**Tc00.1047053509733.130, Cilia- and flagella-associated protein 36 in Trypanosoma cruzi**

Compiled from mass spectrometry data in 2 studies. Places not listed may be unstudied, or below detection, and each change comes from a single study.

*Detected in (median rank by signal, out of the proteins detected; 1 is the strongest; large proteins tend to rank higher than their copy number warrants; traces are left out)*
amastigotes [rank 970 of 4700 (1 study)]
trypomastigotes [rank 1000 of 3400 (1 study)]
epimastigotes [rank 1900 of 7500 (1 study)]
cultured cells [rank 1200 of 1900 (1 study)]

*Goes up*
amastigote vs epimastigote stage [Trypanosoma cruzi CL Brener parasites]: 2.1× (n=8)